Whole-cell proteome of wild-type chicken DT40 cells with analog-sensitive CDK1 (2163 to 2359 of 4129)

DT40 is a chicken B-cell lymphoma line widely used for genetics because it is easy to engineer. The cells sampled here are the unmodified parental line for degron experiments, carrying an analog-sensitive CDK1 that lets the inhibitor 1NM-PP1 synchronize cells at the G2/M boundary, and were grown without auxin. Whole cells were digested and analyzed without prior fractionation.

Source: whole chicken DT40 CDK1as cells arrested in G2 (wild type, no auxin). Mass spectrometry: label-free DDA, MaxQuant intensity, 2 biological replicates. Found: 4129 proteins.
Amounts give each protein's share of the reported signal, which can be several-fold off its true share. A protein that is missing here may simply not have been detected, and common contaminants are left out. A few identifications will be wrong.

Rank	Gene	Description	Share (ppm)
2163	DDX20	DEAD-box helicase 20	26
2164	CLTB	Clathrin light chain	26
2165	ORMDL2	ORM1-like protein 2	26
2166	PSAT1	Phosphoserine aminotransferase	26
2167	SURF2	Surfeit 2	25
2168	TIMM23B	Mitochondrial import inner membrane translocase subunit TIM23	25
2169	CHRAC1	Transcription factor CBF/NF-Y/archaeal histone domain-containing protein	25
2170	ENO2	phosphopyruvate hydratase	25
2171	MRPL51	Large ribosomal subunit protein mL51	25
2172	GIMAP8	AIG1-type G domain-containing protein	25
2173	HBB	Hemoglobin subunit beta	25
2174	SETD3	Actin-histidine N-methyltransferase	25
2175	GPSM1	G protein signaling modulator 1	25
2176	COMMD3	COMM domain-containing protein 3	25
2177	UFC1	Ubiquitin-fold modifier-conjugating enzyme 1	25
2178	XRCC6	X-ray repair cross-complementing protein 5	25
2179	VKORC1L1	vitamin-K-epoxide reductase (warfarin-sensitive)	25
2180	ATAD1	Outer mitochondrial transmembrane helix translocase	25
2181	PTBP2	Polypyrimidine tract binding protein 2	25
2182	ANKLE2	Ankyrin repeat and LEM domain containing 2	25
2183	SMARCAD1	SWI/SNF-related matrix-associated actin-dependent regulator of chromatin subfamily A containing DEAD/H box 1	25
2184	PIP4K2A	Phosphatidylinositol 5-phosphate 4-kinase type-2 alpha	25
2185	MIPEP	Mitochondrial intermediate peptidase	25
2186	INPP5B	phosphoinositide 5-phosphatase	25
2187	NAA20	N-alpha-acetyltransferase 20	25
2188	SH3BGRL	SH3 domain-binding glutamic acid-rich-like protein 1	25
2189	DCTN3	Dynactin subunit 3	25
2190	PAM16	Presequence translocase associated motor 16	25
2191	ERCC6L	ERCC excision repair 6 like, spindle assembly checkpoint helicase	25
2192	CHMP7	Charged multivesicular body protein 7	25
2193	RWDD1	RWD domain containing 1	25
2194	BCAT1	Branched-chain-amino-acid aminotransferase	25
2195	HSD17B13	Estradiol 17-beta-dehydrogenase 11	25
2196	GOLT1B	Golgi transport 1B	25
2197	QRICH1	Glutamine rich 1	25
2198	C12orf10	MYG1 exonuclease	25
2199	MRPL55	39S ribosomal protein L55, mitochondrial	25
2200	ZFR2	Zinc finger RNA-binding protein	25
2201	MSTO1	Protein misato homolog 1	25
2202	AK1	Adenylate kinase isoenzyme 1	25
2203	PTPN12	protein-tyrosine-phosphatase	25
2204	TMED5	Transmembrane emp24 domain-containing protein 5	25
2205	CTSZ	cathepsin X	25
2206	UNC119B	Unc-119 lipid binding chaperone B	25
2207	POLD3	DNA polymerase delta subunit 3	24
2208	SKIV2L	SKI2 subunit of superkiller complex	24
2209	ATG3	Ubiquitin-like-conjugating enzyme ATG3	24
2210	NVL	Nuclear VCP-like	24
2211	MFF	Mitochondrial fission factor	24
2212	GOSR2	Golgi SNAP receptor complex member 2	24
2213	TELO2	Telomere length regulation protein TEL2 homolog	24
2214	RCN2	Reticulocalbin 2	24
2215	MAP2K1	Dual specificity mitogen-activated protein kinase kinase 1	24
2216	DPH2	2-(3-amino-3-carboxypropyl)histidine synthase subunit 2	24
2217	FOXK1	Forkhead box K1	24
2218	RANBP3	RAN binding protein 3	24
2219	APBB1IP	Amyloid beta A4 precursor protein-binding family B member 1-interacting protein	24
2220	BCKDK	Protein-serine/threonine kinase	24
2221	LOC121108714	Gcp-like domain-containing protein	24
2222	RPEL1	Ribulose-phosphate 3-epimerase	24
2223	FDXR	NADPH:adrenodoxin oxidoreductase, mitochondrial	24
2224	EIF4E2	Eukaryotic translation initiation factor 4E family member 2	24
2225	SAAL1	Serum amyloid A like 1	24
2226	PRPF38B	Pre-mRNA-splicing factor 38B	24
2227	TMX2	Thioredoxin related transmembrane protein 2	24
2228	RANBP10	RAN binding protein 10	24
2229	CNN2	Calponin	24
2230	SDAD1	Protein SDA1	24
2231	RBBP7	Histone-binding protein RBBP7	24
2232	DOK1	Docking protein 1	24
2233	PROSC	Pyridoxal phosphate homeostasis protein	24
2234	PGPEP1	Pyroglutamyl-peptidase I	24
2235	CHAF1A	Chromatin assembly factor 1 subunit A	24
2236	C2H6orf52	tRNA selenocysteine-associated protein 1	24
2237	CDCA8	Borealin	24
2238	TTI2	TELO2 interacting protein 2	24
2239	PUS3	Pseudouridine synthase 3	24
2240	RBMS1	RNA binding motif single stranded interacting protein 1	24
2241	CWC22	Pre-mRNA-splicing factor CWC22 homolog	23
2242	HNRNPUL1	Heterogeneous nuclear ribonucleoprotein U like 1	23
2243	CFDP1	Craniofacial development protein 1	23
2244	MRPS18A	Mitochondrial ribosomal protein S18A	23
2245	MECR	Enoyl-[acyl-carrier-protein] reductase, mitochondrial	23
2246	GNL2	Nucleolar GTP-binding protein 2	23
2247	PPIL3	Peptidyl-prolyl cis-trans isomerase-like 3	23
2248	SEL1L	SEL1L adaptor subunit of ERAD E3 ubiquitin ligase	23
2249	NDUFAF3	NADH:ubiquinone oxidoreductase complex assembly factor 3	23
2250	VPS36	Vacuolar protein-sorting-associated protein 36	23
2251	ZC3H7A	Zinc finger CCCH-type containing 7A	23
2252	HMCES	Abasic site processing protein HMCES	23
2253	ZNF512	Zinc finger protein 512	23
2254	TROJANZ	Sushi domain containing 1	23
2255	CPNE3	Copine 3	23
2256	MRPL17	Large ribosomal subunit protein bL17m	23
2257	TBCB	CAP-Gly domain-containing protein	23
2258	UBE2Q1	Ubiquitin conjugating enzyme E2 Q1	23
2259	PXMP4	Peroxisomal membrane protein 4	23
2260	MT-ND4	NADH-ubiquinone oxidoreductase chain 4	23
2261	UBAP2	Ubiquitin associated protein 2	23
2262	CD5	CD5 molecule	23
2263	CCNK	Cyclin K	23
2264	LEO1	RNA polymerase-associated protein LEO1	23
2265	GDPD1	Nonsense-mediated mRNA decay factor SMG8	23
2266	MRPL10	Large ribosomal subunit protein uL10m	23
2267	SHC1	SHC-transforming protein 1	23
2268	TTC4	proline--tRNA ligase	23
2269	APLP2	Amyloid beta like protein 2	23
2270	ANAPC2	Anaphase-promoting complex subunit 2	23
2271	CNPY2	DUF3456 domain-containing protein	23
2272	A0A8V0XMD7	Large ribosomal subunit protein mL52	23
2273	GPN1	GPN-loop GTPase 1	23
2274	LOC415664	C-factor	23
2275	HERC4	HECT and RLD domain containing E3 ubiquitin protein ligase 4	22
2276	ZADH2	Zinc binding alcohol dehydrogenase domain containing 2	22
2277	RANBP9	RAN binding protein 9	22
2278	CDC40	Cell division cycle 40	22
2279	GNG5	Guanine nucleotide-binding protein subunit gamma	22
2280	ATP6AP1	ATPase H+ transporting accessory protein 1	22
2281	RBM7	RNA binding motif protein 7	22
2282	USP28	Ubiquitin carboxyl-terminal hydrolase 28	22
2283	ALDH5A1	Succinate-semialdehyde dehydrogenase	22
2284	SMARCA1	SWI/SNF related, matrix associated, actin dependent regulator of chromatin, subfamily a, member 1	22
2285	NDUFB3	NADH dehydrogenase [ubiquinone] 1 beta subcomplex subunit 3	22
2286	AAMP	Angio associated migratory cell protein	22
2287	AMACR	Alpha-methylacyl-CoA racemase	22
2288	ACSL3	long-chain-fatty-acid--CoA ligase	22
2289	PSMD10	Proteasome 26S subunit, non-ATPase 10	22
2290	PAF1	RNA polymerase II-associated factor 1 homolog	22
2291	CD72	CD72 molecule	22
2292	USP48	Ubiquitin carboxyl-terminal hydrolase 48	22
2293	MCM3AP	Minichromosome maintenance complex component 3 associated protein	22
2294	RBX1	Ring-box 1	22
2295	ERLIN2	ER lipid raft associated 2	22
2296	SCYL1	N-terminal kinase-like protein	22
2297	PIN4	Peptidyl-prolyl cis-trans isomerase	22
2298	MOB4	MOB-like protein phocein	22
2299	PPP2R2D	Serine/threonine-protein phosphatase 2A 55 kDa regulatory subunit B delta isoform	22
2300	TMUB1	Transmembrane and ubiquitin-like domain-containing protein 1	22
2301	ZC3H11A	Zinc finger CCCH domain-containing protein 11A	22
2302	MRPL48	Mitochondrial ribosomal protein L48	22
2303	ATP6V1C1	V-type proton ATPase subunit C	22
2304	C11orf54	C11orf54 homolog	22
2305	DNM3	dynamin GTPase	22
2306	INTS9	Integrator complex subunit 9	22
2307	CHMP6	Charged multivesicular body protein 6	21
2308	STX8	Syntaxin 8	21
2309	POLE	DNA polymerase epsilon catalytic subunit	21
2310	ARL3	ADP-ribosylation factor-like protein 3	21
2311	CPOX	coproporphyrinogen oxidase	21
2312	A0A8V0X6G2	RING-type E3 ubiquitin transferase	21
2313	STK16	non-specific serine/threonine protein kinase	21
2314	DHX8	RNA helicase	21
2315	RER1	Protein RER1	21
2316	FAM184A	Family with sequence similarity 184 member A	21
2317	SRP14	Signal recognition particle 14 kDa protein	21
2318	POLR2I	RNA polymerase II subunit I	21
2319	COG4	Conserved oligomeric Golgi complex subunit 4	21
2320	AKAP8	A-kinase anchoring protein 8	21
2321	NEDD4L	HECT-type E3 ubiquitin transferase	21
2322	TRMT10A	tRNA methyltransferase 10 homolog A	21
2323	CHAF1B	Chromatin assembly factor 1 subunit B	21
2324	ATP13A1	Endoplasmic reticulum transmembrane helix translocase	21
2325	ORC2	Origin recognition complex subunit 2	21
2326	EIF1B	Eukaryotic translation initiation factor 1B	21
2327	DPH1	2-(3-amino-3-carboxypropyl)histidine synthase subunit 1	21
2328	LOC101748032	Ig-like domain-containing protein	21
2329	ADNP	Activity dependent neuroprotector homeobox	21
2330	COQ8A	Atypical kinase COQ8A, mitochondrial	21
2331	CHM	CHM, Rab escort protein 1	21
2332	GOLGA2	Golgin subfamily A conserved domain-containing protein	21
2333	OCIAD2	OCIA domain-containing protein 1	21
2334	NFU1	NFU1 iron-sulfur cluster scaffold homolog, mitochondrial	21
2335	DDRGK1	DDRGK domain-containing protein 1	21
2336	ARHGAP11B	Rho GTPase activating protein 11B	21
2337	ZRANB2	Zinc finger Ran-binding domain-containing protein 2	21
2338	SPG21	Maspardin	21
2339	GTPBP1	GTP-binding protein 1	21
2340	NCOA5	Nuclear receptor coactivator 5	21
2341	A0A8V1A741	Signal peptidase complex subunit 1	21
2342	CDC25A	M-phase inducer phosphatase	21
2343	MED30	Mediator of RNA polymerase II transcription subunit 30	21
2344	RAD51A	DNA repair protein RAD51 homolog 1	21
2345	GLE1	mRNA export factor GLE1	21
2346	UTP23	UTP23 small subunit processome component	21
2347	KDM3B	Lysine-specific demethylase	21
2348	OTUD6B	Deubiquitinase OTUD6B	21
2349	CHCHD5	IMS import disulfide relay-system CHCH-CHCH-like Cx9C domain-containing protein	21
2350	GBE1	1,4-alpha-glucan branching enzyme	21
2351	VPS51	Vacuolar protein sorting-associated protein 51 homolog	21
2352	SMAP1	Small ArfGAP 1	21
2353	CRNKL1	Crooked neck pre-mRNA splicing factor 1	20
2354	RCOR1	REST corepressor 1	20
2355	MMGT1	Membrane magnesium transporter 1	20
2356	MPC2	Mitochondrial pyruvate carrier	20
2357	CDK13	Cyclin dependent kinase 13	20
2358	SGPL1	sphinganine-1-phosphate aldolase	20
2359	FARS2	phenylalanine--tRNA ligase	20